== rock1 (Rho-associated protein kinase), Danio rerio [A0A0R4IVY5] ==

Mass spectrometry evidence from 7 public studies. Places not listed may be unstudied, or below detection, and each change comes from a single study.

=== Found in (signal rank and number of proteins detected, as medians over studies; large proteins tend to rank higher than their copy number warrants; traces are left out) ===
sperm	no. 1100 of 4700 (1 study)
atrium	no. 1900 of 5300 (1 study)
ventricle	no. 1800 of 5000 (1 study)
PAC2 cells	no. 2800 of 6400 (1 study)
liver	no. 2900 of 5200 (1 study)
larval trunk	no. 3300 of 6800 (1 study)
embryo	no. 3800 of 7700 (1 study)
larva	no. 3600 of 6000 (1 study)